HBB (Hemoglobin subunit beta) in Macaca fascicularis

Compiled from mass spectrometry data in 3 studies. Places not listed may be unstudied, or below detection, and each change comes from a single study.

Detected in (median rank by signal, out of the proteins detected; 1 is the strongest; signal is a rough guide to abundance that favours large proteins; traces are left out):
- spinal cord [rank 12 of 5200 (1 study)]
- cerebral cortex [rank 800 of 5300 (1 study)]
- cerebrospinal fluid [rank 340 of 640 (1 study)]

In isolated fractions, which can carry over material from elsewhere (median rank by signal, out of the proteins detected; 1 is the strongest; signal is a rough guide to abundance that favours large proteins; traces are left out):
- cerebral cortex, synaptosomes [rank 200 of 7900 (1 study)]